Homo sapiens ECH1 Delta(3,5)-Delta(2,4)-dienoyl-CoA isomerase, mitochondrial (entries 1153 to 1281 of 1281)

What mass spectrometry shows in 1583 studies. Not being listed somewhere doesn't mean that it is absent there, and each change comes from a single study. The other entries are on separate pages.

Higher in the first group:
temozolomide for 10 days vs untreated [human U251 glioblastoma cells under continuous temozolomide treatment]: 1.6-fold (n=5)
temozolomide for 13 days vs untreated [human U251 glioblastoma cells under continuous temozolomide treatment]: 1.7-fold (n=5)
DON vs untreated [human U937 promonocytic cells]: 1.3-fold (n=3)
DON plus prostratin vs untreated [human U937 promonocytic cells]: 1.4-fold (n=3)
CKD stage 3 vs healthy controls [urine of adult people]: quantified only in CKD stage 3 (n=6)
CKD stage 5 vs healthy controls [urine of adult people]: quantified only in CKD stage 5 (n=6)
reconditioning with whole blood vs decellularized [tissue-engineered human veins]: 2.4-fold (n=15)

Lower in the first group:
Crohn's disease affected area vs control [ascending colon biopsies from pediatric patients]: 1.7-fold (n=32)
ulcerative colitis affected area vs control [ascending colon biopsies from pediatric patients]: 1.8-fold (n=30)
EBV infection (2 days) vs uninfected [primary B cells isolated from human peripheral blood and cultured]: 1.6-fold (n=3)
EBV infection (4 days) vs uninfected [primary B cells isolated from human peripheral blood and cultured]: 2-fold (n=3)
EBV infection (7 days) vs uninfected [primary B cells isolated from human peripheral blood and cultured]: 1.9-fold (n=3)
EBV infection (14 days) vs uninfected [primary B cells isolated from human peripheral blood and cultured]: 1.6-fold (n=3)
EBV infection (28 days) vs uninfected [primary B cells isolated from human peripheral blood and cultured]: 1.6-fold (n=3)
triple-negative breast tumor vs matched adjacent non-tumor tissue [surgically resected breast tissue from patients with triple-negative breast cancer]: 1.6-fold (n=9)
BT-549 triple-negative breast cancer cells vs non-tumorigenic MCF-10A cells [human BT-549 breast cancer cells vs human MCF-10A breast epithelial cells]: 4.6-fold (n=9)
RS-35d (20 µM, 24 h) vs DMSO vehicle [human BxPC-3 pancreatic ductal adenocarcinoma cells]: 1.9-fold (n=3)
TNFa-mix vs untreated [human Caco-2 cells]: 1.5-fold (n=6)
colon tumour vs non-tumour mucosa [extracellular vesicles isolated from the interstitium of human colon tissue]: 2.1-fold (n=10)
primary colorectal cancer tumour vs normal colon tissue [formalin-fixed paraffin-embedded tissue from colorectal cancer patients]: 1.8-fold (n=16)
colorectal cancer vs adenoma [colorectal carcinoma tissue vs colorectal adenoma tissue]: 1.5-fold (n=30)
colorectal adenocarcinoma vs matched benign colonic mucosa [colorectal adenocarcinoma tissue of colorectal cancer patients vs colonic mucosa of colorectal cancer patients]: 1.8-fold (n=15)
Toxoplasma gondii infection vs uninfected [cultured human cells]: 1.8-fold (n=6)
toxic epidermal necrolysis vs healthy skin [pan-cytokeratin-positive keratinocytes laser-microdissected from FFPE skin biopsies of people]: 1.6-fold (n=5)
HNF4A DNA-binding domain deletion vs wild type, at day 9 [hepatic progenitor cells (day 9 of differentiation) derived from human embryonic stem cells]: 2.3-fold (n=4)
HNF4A DNA-binding domain deletion vs wild type, at day 16 [immature hepatocytes (day 16 of differentiation) derived from human embryonic stem cells]: 3.2-fold (n=4)
MYLIP knockdown vs non-targeting control [lysosomes isolated by Lyso-IP from human K562 CRISPRi cells (total lysosomal extract)]: 1.4-fold (n=3)
chromophobe renal cell carcinoma tumour vs adjacent healthy kidney tissue [adjacent non-tumour kidney tissue from patients with chromophobe renal cell carcinoma]: 3.8-fold (n=10)
diabetic kidney disease vs non-diseased kidney [formalin-fixed paraffin-embedded kidney explant tissue from humans]: 1.6-fold (n=5)
day 34 vs day 22 of differentiation [kidney organoids differentiated from human induced pluripotent stem cells]: 1.5-fold (n=3)
TGF-β1 (72 h) vs untreated [culture medium of human kidney PDGFRβ+ mesenchymal cells]: 1.3-fold (n=3)
hepatocellular carcinoma tumor vs adjacent non-tumor tissue [liver tissue from patients with hepatocellular carcinoma]: 1.8-fold (n=124)
lymphocyte-rich hepatocellular carcinoma vs adjacent normal tissue [formalin-fixed paraffin-embedded liver tissue from patients with hepatocellular carcinoma]: 1.6-fold (n=13)
hepatocellular carcinoma tumor vs adjacent non-tumorous liver [immune cell-depleted cell pellets (tumor, hepatocyte and stromal cells) from liver tissue of patients with hepatocellular carcinoma]: 1.6-fold (n=29)
severe alcohol-related hepatitis vs healthy liver [RIPA-soluble protein fraction of human liver tissue]: 2.3-fold (n=11)
alcohol-related cirrhosis vs healthy liver [RIPA-soluble protein fraction of human liver tissue]: 1.9-fold (n=11)
lung adenocarcinoma vs matched adjacent normal lung [surgically resected lung tissue from lung adenocarcinoma patients]: 4-fold (n=22)
CL1-5 cell line vs CL1-0 cell line [membrane proteins from human lung adenocarcinoma cell lines]: 3.1-fold (n=3)
MDA-MB-231 triple-negative breast cancer cells vs non-tumorigenic MCF-10A cells [human MDA-MB-231 breast cancer cells vs human MCF-10A breast epithelial cells]: 3.7-fold (n=9)
CAF-induced MDSC vs immature dendritic cells [monocyte-derived myeloid cells from healthy human blood donors]: 2.1-fold (n=3)
pancreatoblastoma vs normal [formalin-fixed paraffin-embedded pancreas tissue from people]: 2.1-fold (n=9)
signet ring carcinoma cells vs non-cancerous epithelial cells [laser-microdissected cells from formalin-fixed prostate tissue of a patient with signet ring cell carcinoma]: 2.4-fold (n=3)
48 h after enzymatic dissociation vs undissociated monolayer [human induced pluripotent stem cell-derived retinal pigment epithelium monolayers]: 1.5-fold (n=3)
palbociclib alone (enlarged) vs palbociclib plus Torin1 for 6 days [human RPE1 cells arrested in G1 with palbociclib]: 1.4-fold (n=3)
enlarged cells vs contact-inhibited cells, both in palbociclib for 6 days [human RPE1 cells arrested in G1 with palbociclib]: 1.6-fold (n=3)
lapatinib plus human serum vs lapatinib alone [human SK-BR-3 breast cancer cells]: 2-fold (n=2)
periprosthetic joint infection vs non-infectious arthroplasty failure [sonicate fluid from arthroplasty components removed at revision surgery from people]: 2.7-fold (n=24)
chronic vs acute stimulation at day 6 [in vitro stimulated primary human T cells]: 1.5-fold (n=3)
TNF plus cycloheximide (24 h) vs before treatment [culture supernatant of human THP-1 cells]: 1.9-fold (n=4)
TBXT-inhibiting DARPin D4 vs control DARPin E3_5, both with IGFBP3 knockout [human UM-Chor1 chordoma cells expressing Cas9]: 1.6-fold (n=3)

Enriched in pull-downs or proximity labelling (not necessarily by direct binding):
ILS-1 probe vs DMSO [avidin pull-downs of the soluble fraction from human A549 cells]: 9.3-fold (n=6)
calnexin-HA pull-down vs untagged-cell pull-down, mock-infected [anti-HA pull-downs of ER-enriched post-mitochondrial fractions from human A549 cells]: 6.8-fold (n=6)
BirA*-TLK1 pull-down vs BirA* alone [streptavidin pull-downs of biotinylated proteins from human AD-293 cells transiently expressing BirA* fusions, grown with biotin]: quantified only in TLK1 bait (n=3)
x-alk-IAA probe with UV vs DMSO vehicle [neutravidin pull-downs of clicked probe-labeled proteins from human epithelial cancer cells]: 150-fold (n=4)
x-alk-IAA probe with UV vs without UV [neutravidin pull-downs of clicked probe-labeled proteins from human epithelial cancer cells]: 64-fold (n=4)
x-alk-TA probe with UV vs without UV [neutravidin pull-downs of clicked probe-labeled proteins from human epithelial cancer cells]: 8.6-fold (n=4)
BirA*-GR pull-down vs BirA* alone, both with dexamethasone [BioID streptavidin pull-downs of BirA*-GR from human Flp-In T-REx 293 cells vs streptavidin pull-downs of BirA* control from human Flp-In T-REx 293 cells]: 10-fold (n=2)
BirA*-GR pull-down vs BirA* alone, both vehicle-treated [BioID streptavidin pull-downs of BirA*-GR from human Flp-In T-REx 293 cells vs streptavidin pull-downs of BirA* control from human Flp-In T-REx 293 cells]: 5.5-fold (n=2)
IQGAP3 promoter region 1 DNA pull-down vs control pull-down [biotinylated DNA pull-downs from nuclear extracts of human glioblastoma stem cells]: 6.3-fold (n=2)
Kir2.1 wild-type BioID vs transmembrane control BioID [BirA*-FLAG bait BioID streptavidin pull-downs from human Flp-In T-REx 293 cells]: 5.3-fold (n=3)
BirA*Flag-tLT330 pull-down vs BirA*Flag alone [streptavidin pull-downs from human HEK293 cells]: 2.8-fold (n=3)
MTS-APEX2 labelling pull-down vs negative control [streptavidin pull-downs of biotin-labelled proteins from human HEK293 cells expressing mitochondrial matrix-targeted APEX2]: 17-fold (n=3)
alkyne probe ABP865 pull-down vs DMSO [streptavidin pull-downs of probe-labelled HEK293 cell lysate]: quantified only in Probe ABP865 (n=3)
EGFP-MAST1 truncation mast27 pull-down vs EGFP alone [GFP-Trap pull-downs from human HEK293 cells overexpressing EGFP-tagged constructs]: 11-fold (n=3)
EGFP-MAST1 truncation mast116 pull-down vs EGFP alone [GFP-Trap pull-downs from human HEK293 cells overexpressing EGFP-tagged constructs]: 20-fold (n=3)
EGFP-MAST1 truncation mast168 pull-down vs EGFP alone [GFP-Trap pull-downs from human HEK293 cells overexpressing EGFP-tagged constructs]: 21-fold (n=3)
anti-SSBP1 antibody vs control IgG [antibody-guided proximity-labeling pull-downs from human HEK293T cells]: 5.4-fold (n=3)
Ap3A photoaffinity probe with UV vs beads only [streptavidin pull-downs from human HEK293T cell lysate]: 16-fold (n=3)
Ap3A photoaffinity probe vs control compound con-1 [streptavidin pull-downs from human HEK293T cell lysate]: 12-fold (n=3)
Ap3A photoaffinity probe with UV vs without UV [streptavidin pull-downs from human HEK293T cell lysate]: 16-fold (n=3)
Strep-tagged ubiquitin pull-down vs empty beads [Strep-Tactin pull-downs from human HEK293T whole cell extract]: 7.4-fold (n=3)
FLAG-USP19 pull-down vs FLAG-MXRA8 pull-down [anti-FLAG pull-downs from human HEK293T cells]: 3.1-fold (n=4)
E6AP-Ub conjugate pull-down vs ubiquitin bait pull-down [Strep-Tactin XT pull-downs from human HEK293T cell lysate]: 2.3-fold (n=3)
p53 pull-down vs IgG control, in starvation medium [anti-p53 (DO1) RIME pull-downs from nuclei of human HepG2 cells]: quantified only in p53 starvation (n=3)
EV RNA-tagged pull-down vs control, 5 h co-incubation [RNA-binding protein pull-downs from human Jurkat T cells co-incubated with EVs from RBE cells]: quantified only in EV RNA 5 h (n=3)
3D spheroids (tumor-initiating cell enriched) vs 2D culture [human L3.6sl pancreatic cancer cells]: 1.3-fold (n=2)
pac-17-HDHA probe with UV vs without UV [primary human M2 macrophages differentiated from monocytes with M-CSF, probe pull-downs]: 14-fold (n=3)
TRIM24 pull-down vs IgG [RIME pull-downs from human MCF-7 cells]: 2.6-fold (n=4)
TLR7 probe vs IgG control [streptavidin pull-downs of cell-surface proximity-labelled human MEL562 melanoma cells]: 6.8-fold (n=3)

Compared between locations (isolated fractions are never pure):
primary adipocytes vs stromal vascular fraction [Homo sapiens]: 2.4-fold higher (n=7)
density fraction 4 (endo-lysosomal-enriched EVs) vs fraction 1 (plasma membrane-enriched EVs) [extracellular vesicles isolated by density gradient from postmortem brain tissue of individuals with Alzheimer's disease]: 1.6-fold lower (n=8)
density fraction 7 (mitochondria-enriched EVs) vs fraction 4 (endo-lysosomal-enriched EVs) [extracellular vesicles isolated by density gradient from postmortem brain tissue of individuals with Alzheimer's disease]: 2.9-fold higher (n=8)
density fraction 8 vs fraction 1 [extracellular vesicles isolated by density gradient from postmortem brain tissue of individuals with Alzheimer's disease]: 3.3-fold higher (n=5)
immune-enriched vs tumor-enriched cellular neighborhood [archival FFPE triple-negative breast cancer tissue, laser-microdissected cellular neighborhoods]: 1.6-fold lower (n=4)
membrane/organelle fraction vs cytosol, resting cells [Homo sapiens CD4+ T cells]: 7.2-fold higher (n=3)
isolated cerebral vessels vs bulk cortical tissue [cortical brain tissue of healthy adult humans]: 3.2-fold higher (n=4)
nucleus vs cytoplasm in mock-infected cells [Homo sapiens cultured cells]: 9-fold lower (n=4)
cultured fibroblasts vs cultured keratinocytes [Homo sapiens]: 2.4-fold lower (n=5)
exomeres vs extracellular vesicle pellet, 2D culture [conditioned medium of human DiFi colorectal cancer cells]: quantified only in Exomere 2D (n=3)
supermeres vs extracellular vesicle pellet, 2D culture [conditioned medium of human DiFi colorectal cancer cells]: quantified only in Supermere 2D (n=3)
exomeres vs extracellular vesicle pellet, 3D culture [conditioned medium of human DiFi colorectal cancer cells]: 6.5-fold higher (n=3)
supermeres vs extracellular vesicle pellet, 3D culture [conditioned medium of human DiFi colorectal cancer cells]: 2.8-fold higher (n=3)
embryonic stem cells vs foreskin fibroblasts [Homo sapiens]: 2.1-fold higher (n=3)
fibroblastic focus vs adjacent alveoli [Homo sapiens]: 1.9-fold lower (n=6)
fibroblastic foci vs IPF alveoli [laser-capture microdissected formalin-fixed lung tissue from humans]: 1.9-fold lower (n=12)
fibroblasts vs iPSCs [Homo sapiens]: 2-fold lower (n=3)
foreskin fibroblasts vs H9 embryonic stem cells [Homo sapiens]: 1.4-fold lower (n=3)
foreskin fibroblasts vs HS980 embryonic stem cells [Homo sapiens]: 1.4-fold lower (n=3)
immortalized HCMEC/D3 cells vs primary HBMVEC [Homo sapiens]: 2.6-fold lower (n=3)
nuclear fraction vs cytoplasmic fraction [Homo sapiens HEK293F cells]: 6.2-fold lower (n=4)
microsomes vs cell lysate [human HEK293T cells expressing cleavable epitope-tagged SEC61b]: 1.6-fold lower (n=3)
hepatic stellate cells vs hepatocytes [Homo sapiens]: 33-fold lower (n=3)
HepG2 cells vs PH5CH hepatocytes [Homo sapiens]: 6.1-fold higher (n=3)
HLE cells vs PH5CH hepatocytes [Homo sapiens]: 2.5-fold higher (n=3)
HT-29 cells vs iPSCs [Homo sapiens]: 2-fold higher (n=3)
Huh-7 Lunet hepatoma cells vs HEK293 cells [Homo sapiens]: 4.2-fold higher (n=4)
hiPS cells vs HEK293 cells, both carrying inducible KRAB-dCas9 [Homo sapiens]: 1.9-fold higher (n=3)
30,000 g pellet vs 10,000 g pellet [extracellular vesicles from conditioned medium of human Jurkat cells]: 2.3-fold lower (n=3)
100,000 g pellet vs 10,000 g pellet [extracellular vesicles from conditioned medium of human Jurkat cells]: 3.4-fold lower (n=3)
KURAMOCHI vs NIHOVCAR3 cells [Homo sapiens]: 1.6-fold lower (n=6)
liver sinusoidal endothelial cells vs hepatocytes [Homo sapiens]: 36-fold lower (n=3)
low-density vs normal-density neutrophils, both after surgery [Homo sapiens]: 5-fold higher (n=4)
blood vessels vs alveoli [laser-microdissected formalin-fixed paraffin-embedded lung sections from people with idiopathic pulmonary fibrosis]: 1.7-fold lower (n=3)
MCF-7 vs HEK293 cells [Homo sapiens]: 2.9-fold higher (n=3)
MoVes vs small EVs [extracellular vesicles from human MDA-MB-231 breast cancer cells]: 44-fold higher (n=3)
nucleus vs whole cell input [human neural stem cells]: 2.3-fold lower (n=4)
nucleus vs cytosol [human neural stem cells]: 2.6-fold lower (n=4)
hSYN1::dTomato+ neurons vs SOX2::EGFP+ progenitors at day 60 [Homo sapiens]: 1.3-fold higher (n=3)
stroma vs tumor epithelium [Homo sapiens]: 2.2-fold lower (n=15)
PC3 vs 22RV1 cells, both vehicle controls in full medium [Homo sapiens]: 2.1-fold lower (n=2)
RKO cells vs iPSCs [Homo sapiens]: 1.6-fold lower (n=3)
SCC-25 cells vs HSC-6 cells [Homo sapiens]: 12-fold lower (n=3)
type II vs type I fibers, before training [Homo sapiens skeletal muscle]: 1.8-fold lower (n=12)
type II vs type I fibers, before training [Homo sapiens skeletal muscle]: 1.7-fold lower (n=12)
fast-twitch vs slow-twitch fibers, before training [Homo sapiens skeletal muscle fibers]: 2.2-fold lower (n=5)
small extracellular vesicles vs cell lysate [human SW480 colorectal cancer cells]: quantified only in SW480 lysate (n=3)
extracellular vesicles vs whole cell lysate [Homo sapiens trophectoderm stem cells]: 1.9-fold lower (n=6)
type 2 vs type 1 fibres, before training [Homo sapiens]: 1.7-fold lower (n=5)
whole adipose tissue vs stromal vascular fraction [Homo sapiens]: 1.7-fold higher (n=7)